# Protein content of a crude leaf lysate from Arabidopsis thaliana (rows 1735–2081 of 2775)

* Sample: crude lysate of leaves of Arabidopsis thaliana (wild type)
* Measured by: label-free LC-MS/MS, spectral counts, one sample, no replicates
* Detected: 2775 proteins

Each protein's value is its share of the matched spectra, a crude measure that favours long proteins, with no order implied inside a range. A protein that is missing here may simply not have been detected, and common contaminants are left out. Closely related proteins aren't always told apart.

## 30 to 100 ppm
symbol	protein_id	description
4CLL5	Q84P21	Peroxisomal OPC-8:0-CoA ligase 1
4CLL9	Q84P23	4-coumarate--CoA ligase-like 9
A3G2XYLT	Q9LVW3	Anthocyanidin 3-O-glucoside 2'''-O-xylosyltransferase
AAE13	Q8H151	Malonate--CoA ligase
ABCF1	Q9FJH6	ABC transporter F family member 1
ABH1	Q9SIU2	Nuclear cap-binding protein subunit 1
ACBP4	Q9MA55	Acyl-CoA-binding domain-containing protein 4
ACLB-2	Q9FGX1	ATP-citrate synthase beta chain protein 2
ADT3	Q9ZUY3	Arogenate dehydratase 3, chloroplastic
AHASS2	Q9FFF4	Acetolactate synthase small subunit 2, chloroplastic
AIG2A	P54121	Protein AIG2 A
AKHSDH2	O81852	Bifunctional aspartokinase/homoserine dehydrogenase 2, chloroplastic
ALPHAC-AD	Q8LPK4	AP-2 complex subunit alpha-2
AOC1	Q9LS03	Allene oxide cyclase 1, chloroplastic
At1g01170	AT1G01170	(thale cress) hypothetical protein
At1g02150	Q8LPS6	Pentatricopeptide repeat-containing protein At1g02150
At1g03400	Q94A78	1-aminocyclopropane-1-carboxylate oxidase homolog 4
AT1G04530.1	AT1G04530.1	tetratricopeptide repeat 4
At1g06690	Q94A68	Uncharacterized oxidoreductase At1g06690, chloroplastic
At1g07040	Q9LMJ7	2-oxoadipate dioxygenase/decarboxylase, chloroplastic
At1g07280	AT1G07280	At1g07280/F22G5_32
At1g07700	Q9C5C5	Thioredoxin-like 4, chloroplastic
At1g10590	AT1G10590	At1g10590/F20B24_1
At1g27030	AT1G27030	2-oxoadipate dioxygenase/decarboxylase
At1g27530	Q9SXC8	Ubiquitin-fold modifier-conjugating enzyme 1
AT1G29250.1	AT1G29250.1	INVOLVED IN rRNA PROCESSING 5
At1g30630	Q9SA78	Coatomer subunit epsilon-1
At1g30910	AT1G30910	MOSC domain-containing protein
At1g31730	Q8L7A9	AP-4 complex subunit epsilon
At1g32220	Q9FVR6	Uncharacterized protein At1g32220, chloroplastic
At1g33780	AT1G33780	Electron transporter, putative (DUF179)
At1g41830	AT1G41830	SKU5-similar 6, SKU5 SIMILAR 6
At1g47710	Q9S7T8	Serpin-ZX
AT1G49670.2	AT1G49670.2	
At1g55450	AT1G55450	S-adenosyl-L-methionine-dependent methyltransferases superfamily protein
At1g55980	AT1G55980	FAD/NAD(P)-binding oxidoreductase family protein
At1g57770	AT1G57770	FAD/NAD(P)-binding oxidoreductase family protein
At1g60070	Q9ZUI6	AP-1 complex subunit gamma-2
At1g60990	Q681Y3	Putative transferase At1g60990, chloroplastic
At1g62020	Q94A40	Coatomer subunit alpha-1
At1g63610	AT1G63610	unknown protein
At1g64710	Q8VZ49	Alcohol dehydrogenase-like 4
At1g71950	AT1G71950	Subtilisin Propeptide-Like Inhibitor 1
At1g77670	AT1G77670	At1g77670
At1g78150	AT1G78150	(thale cress) hypothetical protein
At1g78820	Q9ZVA1	EP1-like glycoprotein 1
At1g79010	Q42599	NADH dehydrogenase [ubiquinone] iron-sulfur protein 8-A, mitochondrial
At2g01755	AT2G01755	DUF7734 domain-containing protein
At2g04690	AT2G04690	Pyridoxamine 5'-phosphate oxidase family protein
At2g21270	AT2G21270	ubiquitin fusion degradation 1
At2g24420	AT2G24420	AT2G24420 protein
At2g25830	O82314	Probable transcriptional regulatory protein At2g25830
At2g25950	AT2G25950	PITH domain protein (DUF1000)
At2g26230	O04420	Uricase
At2g26340	AT2G26340	Expressed protein
At2g27730	Q9ZUX4	Uncharacterized protein At2g27730, mitochondrial
At2g29320	Q9ZW15	Tropinone reductase homolog At2g29320
At2g30930	AT2G30930	Expressed protein
AT2G32090.1	AT2G32090.1	Glyoxalase I-Like
At2g33410	AT2G33410	RNA-binding glycine-rich protein D2
At2g36580	AT2G36580	Pyruvate kinase
At2g38770	AT2G38770	MOS4-ASSOCIATED COMPLEX 7, EMBRYO DEFECTIVE 2765
At2g41950	AT2G41950	At2g41950/T6D20.26
At2g43180	AT2G43180	Phosphoenolpyruvate carboxylase family protein
At2g43590	O24658	Endochitinase At2g43590
At3g02770	Q9M8R9	Putative 4-hydroxy-4-methyl-2-oxoglutarate aldolase 1
At3g02880	Q9M8T0	Probable inactive receptor kinase At3g02880
At3g03980	Q9SQR4	NADPH-dependent aldehyde reductase-like protein, chloroplastic
At3g04480	AT3G04480	Diphthine--ammonia ligase
At3g05180	Q9MAA1	GDSL esterase/lipase At3g05180
At3g05730	Q9M9M3	Defensin-like protein 205
At3g06035	Q84MC0	Uncharacterized GPI-anchored protein At3g06035
AT3G07480.1	AT3G07480.1	mitochondrial complex I ferredoxin
At3g08943	AT3G08943	ARM repeat superfamily protein
At3g09250	AT3G09250	Nuclear transport factor 2 (NTF2) family protein
At3g13060	AT3G13060	evolutionarily conserved C-terminal region 5
At3g16190	Q93Z51	Probable inactive nicotinamidase At3g16190
At3g17770	AT3G17770	At3g17770
At3g19990	AT3G19990	Uncharacterized protein At3g19990
At3g22120	AT3G22120	cell wall-plasma membrane linker protein
At3g26720	P94078	Alpha-mannosidase At3g26720
AT3G27160.1	AT3G27160.1	GLUCOSE HYPERSENSITIVE 1, LOW PHOTOSYNTHETIC EFFICIENCY2
At3g43540	AT3G43540	Initiation factor 4F subunit (DUF1350)
At3g47000	AT3G47000	Glycosyl hydrolase family protein
At3g48460	Q9STM6	GDSL esterase/lipase At3g48460
At3g51140	AT3G51140	DnaJ (DUF3353)
AT3G52230.1	AT3G52230.1	
AT3G52500.1	AT3G52500.1	
At3g54760	AT3G54760	RNA recognition motif-containing protein 1
At3g57890	AT3G57890	TBCC domain-containing protein 1
AT3G59870.1	AT3G59870.1	
At4g01897	AT4G01897	At4g01897
At4g09620	AT4G09620	Uncharacterized protein At4g09620
At4g17560	Q8W463	Large ribosomal subunit protein bL19cz
AT4G21445.1	AT4G21445.1	CHLORORESPIRATORY REDUCTION 9
At4g23730	AT4G23730	glucose-6-phosphate 1-epimerase
At4g26860	AT4G26860	Pyridoxal phosphate homeostasis protein
At4g27585	AT4G27585	stomatin-like protein 1
At4g29590	AT4G29590	S-adenosyl-L-methionine-dependent methyltransferases superfamily protein
At4g29680	AT4G29680	Alkaline-phosphatase-like family protein
At4g30620	Q9M098	Nucleoid-associated protein At4g30620, chloroplastic
At4g32590	AT4G32590	2Fe-2S ferredoxin-type domain-containing protein
At4g33640	Q8LBN7	Costars family protein At4g33640
At4g34150	AT4G34150	At4g34150
At4g34480	Q9M069	Glucan endo-1,3-beta-glucosidase 7
At4g35360	AT4G35360	Pantothenate kinase
At4g39680	AT4G39680	SAP domain-containing protein
At5g03370	AT5G03370	acylphosphatase
At5g03430	AT5G03430	FAD synthase
At5g04885	AT5G04885	Uncharacterized protein At5g04885
AT5G05480.1	AT5G05480.1	
AT5G08060.1	AT5G08060.1	
At5g11810	AT5G11810	Uncharacterized protein
At5g13200	Q9LYV6	GEM-like protein 5
At5g13850	Q6ICZ8	Nascent polypeptide-associated complex subunit alpha-like protein 3
At5g14680	AT5G14680	Adenine nucleotide alpha hydrolases-like superfamily protein
AT5G17170.1	AT5G17170.1	enhancer of sos3-1
At5g19240	Q84VZ5	Uncharacterized GPI-anchored protein At5g19240
At5g19860	AT5G19860	Uncharacterized protein
At5g20060	AT5G20060	Alpha/beta-Hydrolases superfamily protein
At5g44320	AT5G44320	Eukaryotic translation initiation factor 3 subunit D
At5g45950	Q9FJ41	GDSL esterase/lipase At5g45950
AT5G47860.1	AT5G47860.1	
At5g48020	AT5G48020	2-oxoglutarate (2OG) and Fe(II)-dependent oxygenase superfamily protein
At5g48480	Q9LV66	Uncharacterized protein At5g48480
At5g52190	AT5G52190	At5g52190
At5g52960	AT5G52960	(thale cress) hypothetical protein
At5g54750	AT5G54750	Trafficking protein particle complex subunit
At5g58030	AT5G58030	Trafficking protein particle complex subunit
At5g58090	Q93Z08	Glucan endo-1,3-beta-glucosidase 6
At5g63680	AT5G63680	Pyruvate kinase
At5g64130	AT5G64130	(thale cress) hypothetical protein
ATJ3	Q94AW8	Chaperone protein dnaJ 3
ATP1	Q9LU63	Probable pterin-4-alpha-carbinolamine dehydratase, chloroplastic
ATP4	Q04613	ATP synthase protein MI25
atpI	P56758	ATP synthase subunit a, chloroplastic
ATTI3	O22867	Defensin-like protein 194
AXR1	P42744	NEDD8-activating enzyme E1 regulatory subunit AXR1
BAM1	Q9LIR6	Beta-amylase 1, chloroplastic
BCA5	Q94CE3	Beta carbonic anhydrase 5, chloroplastic
BCAT5	Q9FYA6	Branched-chain-amino-acid aminotransferase 5, chloroplastic
BG3	F4J270	Probable glucan endo-1,3-beta-glucosidase BG3
BGAL2	Q9LFA6	Beta-galactosidase 2
BGLU26	O64883	Beta-glucosidase 26, peroxisomal
BIG	Q9SRU2	Auxin transport protein BIG
BIG3	Q9LPC5	Brefeldin A-inhibited guanine nucleotide-exchange protein 3
BRO1	F4HXZ1	Vacuolar-sorting protein BRO1
BXL4	Q9FLG1	Beta-D-xylosidase 4
CAD1	Q9CAI3	Probable cinnamyl alcohol dehydrogenase 1
CAD5	O49482	Cinnamyl alcohol dehydrogenase 5
CAO	O22265	Signal recognition particle 43 kDa protein, chloroplastic
CBSX1	O23193	CBS domain-containing protein CBSX1, chloroplastic
CCS	Q9LD47	Copper chaperone for superoxide dismutase, chloroplastic/cytosolic
CDA1	O65896	Cytidine deaminase 1
CDKA-1	P24100	Cyclin-dependent kinase A-1
CHI3	Q8VZW3	Probable chalcone--flavanone isomerase 3
CHL	Q9STS7	Chloroplastic lipocalin
CHLD	Q9SJE1	Magnesium-chelatase subunit ChlD, chloroplastic
CHS	P13114	Chalcone synthase
CKA1	Q08467	Casein kinase II subunit alpha-1
CLB	Q9LEX1	Calcium-dependent lipid-binding protein
CLPF	Q67Y99	Clp protease adapter protein ClpF, chloroplastic
COX5B-2	Q9SSB8	Cytochrome c oxidase subunit 5b-2, mitochondrial
CPFTSY	O80842	Cell division protein FtsY homolog, chloroplastic
CPK4	Q38869	Calcium-dependent protein kinase 4
CPK5	Q38871	Calcium-dependent protein kinase 5
CRD1	Q9M591	Magnesium-protoporphyrin IX monomethyl ester [oxidative] cyclase, chloroplastic
CRK9	O65469	Putative cysteine-rich receptor-like protein kinase 9
CRR41	Q9C685	Protein CHLORORESPIRATORY REDUCTION 41, chloroplastic
CRR42	F4K6X0	Protein CHLORORESPIRATORY REDUCTION 42, chloroplastic
CRT3	O04153	Calreticulin-3
CRY1	Q43125	Cryptochrome-1
CSN3	Q8W575	COP9 signalosome complex subunit 3
CSN5A	Q8LAZ7	COP9 signalosome complex subunit 5a
CSP2	Q41188	Cold shock protein 2
CTPA1	F4KHG6	Carboxyl-terminal-processing peptidase 1, chloroplastic
CXE4	Q9FX93	Probable carboxylesterase 4, mitochondrial
CYC1-1	Q9LK29	Cytochrome c1 1, heme protein, mitochondrial
CYP19-2	Q9SKQ0	Peptidyl-prolyl cis-trans isomerase CYP19-2
CYP22	Q9ZVJ4	Peptidyl-prolyl cis-trans isomerase CYP22
CYP83B1	O65782	Cytochrome P450 83B1
CYS3	Q41906	Cysteine proteinase inhibitor 3
CYTC-2	Q9T0G2	Cytochrome c-2
D2HGDH	O23240	D-2-hydroxyglutarate dehydrogenase, mitochondrial
DBP	O80837	Remorin
DFRA	P51102	Dihydroflavonol 4-reductase
DHDPS1	Q9LZX6	4-hydroxy-tetrahydrodipicolinate synthase 1, chloroplastic
DHS1	P29976	Phospho-2-dehydro-3-deoxyheptonate aldolase 1, chloroplastic
DJ1E	Q9ZV19	DJ-1 protein homolog E
DLD	Q94AX4	D-lactate dehydrogenase [cytochrome], mitochondrial
DRMH1	P93017	Dormancy-associated protein homolog 1
DRP1C	Q8LF21	Phragmoplastin DRP1C
DRP1E	Q9FNX5	Phragmoplastin DRP1E
EIF2B	Q41969	Eukaryotic translation initiation factor 2 subunit beta
ELI5	Q8RY79	Phenylacetaldehyde synthase
EMB1187	O81024	Probable ethanolamine kinase
ENO1	Q9C9C4	Enolase 1, chloroplastic
FAHD1	Q93ZE5	Oxaloacetate tautomerase FAHD1, mitochondrial
FKBP15-1	Q38935	Peptidyl-prolyl cis-trans isomerase FKBP15-1
FLZ6	Q9SGZ8	FCS-Like Zinc finger 6
FMOGS-OX1	Q9SS04	Flavin-containing monooxygenase FMO GS-OX1
FMOGS-OX5	A8MRX0	Flavin-containing monooxygenase FMO GS-OX5
FPGS1	F4K2A1	Folylpolyglutamate synthase
FPS1	Q09152	Farnesyl pyrophosphate synthase 1, mitochondrial
FTSZ2-2	Q9LXJ0	Cell division protein FtsZ homolog 2-2, chloroplastic
GASA1	P46689	Gibberellin-regulated protein 1
GBSS1	Q9MAQ0	Granule-bound starch synthase 1, chloroplastic/amyloplastic
GC6	B0F9L4	Golgin candidate 6
GDH2	Q38946	Glutamate dehydrogenase 2
GDPD5	Q9C907	Glycerophosphodiester phosphodiesterase GDPD5
GET3D	Q6DYE4	ATPase GET3D, chloroplastic
GGH3	Q9ZV85	Probable gamma-glutamyl hydrolase 3
GLDH	Q9SU56	L-galactono-1,4-lactone dehydrogenase, mitochondrial
GLN1-3	Q9LVI8	Glutamine synthetase cytosolic isozyme 1-3
GPX8	Q8LBU2	Probable glutathione peroxidase 8
GSTU18	Q9FUS9	Glutathione S-transferase U18
GSTZ1	Q9ZVQ3	Glutathione S-transferase Z1
HGO	Q9ZRA2	Homogentisate 1,2-dioxygenase
HIR3	Q9SRH6	Hypersensitive-induced response protein 3
HIRD11	Q9SLJ2	Dehydrin HIRD11
HMGS	P54873	Hydroxymethylglutaryl-CoA synthase
HSBP	Q8GW48	Heat shock factor-binding protein
HSP70-16	Q9SAB1	Heat shock 70 kDa protein 16
IDH2	P93032	Isocitrate dehydrogenase [NAD] regulatory subunit 2, mitochondrial
IF3-4	Q94B52	Translation initiation factor IF3-4, chloroplastic
IMPA1	Q96321	Importin subunit alpha-1
IMPA4	O80480	Importin subunit alpha-4
KPHMT1	O82357	3-methyl-2-oxobutanoate hydroxymethyltransferase 1, mitochondrial
LKHA4	Q9FY49	Leucine aminopeptidase
LLP	Q9LZF5	Lectin-like protein
LON1	P93655	Lon protease homolog 1, mitochondrial
LSM2	Q1H595	Sm-like protein LSM2
LTO1	Q8L540	Thiol-disulfide oxidoreductase LTO1
LTPG13	O64864	Non-specific lipid transfer protein GPI-anchored 13
LYM1	Q93ZH0	LysM domain-containing GPI-anchored protein 1
MAP1D	Q9FV50	Methionine aminopeptidase 1D, chloroplastic/mitochondrial
MCCB	Q9LDD8	Methylcrotonoyl-CoA carboxylase beta chain, mitochondrial
MDAR4	Q9LK94	Monodehydroascorbate reductase 4, peroxisomal
MEE14	Q9XIM0	CCG-binding protein 1
MES10	Q8S9K8	Methylesterase 10
MKK2	Q9S7U9	Mitogen-activated protein kinase kinase 2
MOCS2	O22827	Molybdopterin synthase catalytic subunit
MORF2	O22793	Multiple organellar RNA editing factor 2, chloroplastic
MSI4	O22607	WD-40 repeat-containing protein MSI4
MTK	Q9C6D2	Methylthioribose kinase
NAD9	Q95748	NADH dehydrogenase [ubiquinone] iron-sulfur protein 3
NADP-ME4	Q9CA83	NADP-dependent malic enzyme 4, chloroplastic
NBP35	Q8H1Q2	Cytosolic Fe-S cluster assembly factor NBP35
ndhI	P56755	NAD(P)H-quinone oxidoreductase subunit I, chloroplastic
ndhO	Q9S829	NAD(P)H-quinone oxidoreductase subunit O, chloroplastic
NFYB2	Q9FGJ3	Nuclear transcription factor Y subunit B-2
NIFU1	Q93W77	NifU-like protein 1, chloroplastic
NIFU4	Q9LIG6	NifU-like protein 4, mitochondrial
NUDT14	Q9SZ63	Nudix hydrolase 14, chloroplastic
NUDT19	Q94A82	Nudix hydrolase 19, chloroplastic
NUDT20	Q8VXZ0	Nudix hydrolase 20, chloroplastic
NUDT23	P93740	Nudix hydrolase 23, chloroplastic
NUDT26	Q9CAF2	Nudix hydrolase 26, chloroplastic
P2	Q39173	NADP-dependent alkenal double bond reductase P2
P5CSB	P54888	Delta-1-pyrroline-5-carboxylate synthase B
P67	Q8GWE0	Pentatricopeptide repeat-containing protein At4g16390, chloroplastic
PAA2	O81147	Proteasome subunit alpha type-6-B
PAC	Q39089	Protein PALE CRESS, chloroplastic
PAD1	P30186	Proteasome subunit alpha type-7-A
PAE3	O80731	Pectin acetylesterase 3
PANK2	Q8L5Y9	Pantothenate kinase 2
PAO5	Q9SU79	Probable polyamine oxidase 5
PAP10	Q8W4F1	Probable plastid-lipid-associated protein 10, chloroplastic
PATL3	Q56Z59	Patellin-3
PBD1	O23714	Proteasome subunit beta type-2-A
PDIL1-6	Q66GQ3	Protein disulfide isomerase-like 1-6
PDK	Q9SBJ1	[Pyruvate dehydrogenase (acetyl-transferring)] kinase, mitochondrial
PIFI	Q9LVZ5	Protein POST-ILLUMINATION CHLOROPHYLL FLUORESCENCE INCREASE, chloroplastic
PIP1.4	Q39196	Probable aquaporin PIP1-4
PIP2-6	Q9ZV07	Probable aquaporin PIP2-6
PMD2	Q9SHJ6	Peroxisomal and mitochondrial division factor 2
PMI1	Q9C8E6	Protein PLASTID MOVEMENT IMPAIRED 1
PP2A2	Q07098	Serine/threonine-protein phosphatase PP2A-2 catalytic subunit
PP2AB2	Q39247	Serine/threonine protein phosphatase 2A 55 kDa regulatory subunit B beta isoform
PRMT14	A3KPF2	Probable histone-arginine methyltransferase 1.4
PSAK	Q9SUI5	Photosystem I reaction center subunit psaK, chloroplastic
psbL	P60129	Photosystem II reaction center protein L
PTEN2A	Q9LT75	Phosphatidylinositol 3,4,5-trisphosphate 3-phosphatase and protein-tyrosine-phosphatase PTEN2A
PUMY	Q84K35	Pseudouridine-5'-phosphate glycosidase
PUX4	Q8RWU7	Plant UBX domain-containing protein 4
PUX8	F4JPR7	Plant UBX domain-containing protein 8
RABA2C	Q96283	Ras-related protein RABA2c
RABB1C	P92963	Ras-related protein RABB1c
RAR1	Q9SE33	Cysteine and histidine-rich domain-containing protein RAR1
RBCX1	Q94AU9	Chaperonin-like RBCX protein 1, chloroplastic
RBCX2	Q8L9X2	Chaperonin-like RbcX protein 2, chloroplastic
RBG5	Q9C909	Glycine-rich RNA-binding protein 5, mitochondrial
RCE1	Q9SDY5	NEDD8-conjugating enzyme Ubc12
RER4	Q94CJ5	Protein RETICULATA-RELATED 4, chloroplastic
RFNR2	Q9S9P8	Ferredoxin--NADP reductase, root isozyme 2, chloroplastic
RGGB	O23593	RGG repeats nuclear RNA binding protein B
RIBA1	P47924	Bifunctional riboflavin biosynthesis protein RIBA 1, chloroplastic
RNP1	Q8W034	Heterogeneous nuclear ribonucleoprotein 1
RNS2	P42814	Ribonuclease 2
RPI4	Q9FI13	Probable ribose-5-phosphate isomerase 4, chloroplastic
RPL28C	Q9M0E2	Large ribosomal subunit protein eL28y
RPL35D	Q9LZ41	Large ribosomal subunit protein uL29w
RPL7AA	P49692	Large ribosomal subunit protein eL8z
RPL9D	Q9SZX9	Large ribosomal subunit protein uL6x
RPS11C	P42733	Small ribosomal subunit protein uS17x
rps14	P56804	Small ribosomal subunit protein uS14c
RPS28C	P34789	Small ribosomal subunit protein eS28x
RPS2D	Q9SCM3	Small ribosomal subunit protein uS5w
RPS3C	Q9FJA6	Small ribosomal subunit protein uS3x
RTNLB1	Q9SUR3	Reticulon-like protein B1
SCPL20	Q8L7B2	Serine carboxypeptidase-like 20
SCPL42	Q9FH05	Serine carboxypeptidase-like 42
SCPL49	P32826	Serine carboxypeptidase-like 49
SDH2-1	Q8LBZ7	Succinate dehydrogenase [ubiquinone] iron-sulfur subunit 1, mitochondrial
SDR	Q9ZW19	Tropinone reductase homolog At2g29360
SEC13B	O64740	Protein transport protein SEC13 homolog B
SEC24B	Q9M291	Protein transport protein SEC24 B
SKD1	Q9ZNT0	Protein SUPPRESSOR OF K(+) TRANSPORT GROWTH DEFECT 1
SPR1	Q9SJW3	Protein SPIRAL1
SSU3	Q9LYT7	3-isopropylmalate dehydratase small subunit 3
STR2	Q24JL3	Thiosulfate/3-mercaptopyruvate sulfurtransferase 2
TH2	F4KFT7	Bifunctional TH2 protein, mitochondrial
TIC55	Q9SK50	Protein TIC 55, chloroplastic
TKPR2	Q9CA28	Tetraketide alpha-pyrone reductase 2
TOC75-3	Q9STE8	Protein TOC75-3, chloroplastic
TOL1	Q9LFL3	TOM1-like protein 1
TOM9-2	Q9FNC9	Mitochondrial import receptor subunit TOM9-2
TOPP8	O82734	Serine/threonine-protein phosphatase PP1 isozyme 8
TPC1	Q94KI8	Two pore calcium channel protein 1
TPS7	Q9LMI0	Probable alpha,alpha-trehalose-phosphate synthase [UDP-forming] 7
TS2	Q9SSP5	Threonine synthase 2, chloroplastic
TUBA6	P29511	Tubulin alpha-6 chain
TUBB9	P29517	Tubulin beta-9 chain
UBA2	P92974	Ubiquitin-activating enzyme E1 2
UCH3	Q8GWE1	Ubiquitin carboxyl-terminal hydrolase 3
UCRY	Q94K78	Cytochrome b-c1 complex subunit 10, mitochondrial
UEV1C	Q9SJ44	Ubiquitin-conjugating enzyme E2 variant 1C
UGGT	Q0WL80	UDP-glucose:glycoprotein glucosyltransferase
UGT71B7	Q9LSY5	UDP-glycosyltransferase 71B7
UGT75B1	Q9LR44	UDP-glycosyltransferase 75B1
UGT85A2	Q9ZWJ3	UDP-glycosyltransferase 85A2
UPL1	Q8GY23	E3 ubiquitin-protein ligase UPL1
USP	Q9C5I1	UDP-sugar pyrophosphorylase
VLN3	O81645	Villin-3
WHY3	Q66GR6	Single-stranded DNA-binding protein WHY3, chloroplastic
WPP2	Q9C500	WPP domain-containing protein 2
XTH24	P24806	Xyloglucan endotransglucosylase/hydrolase protein 24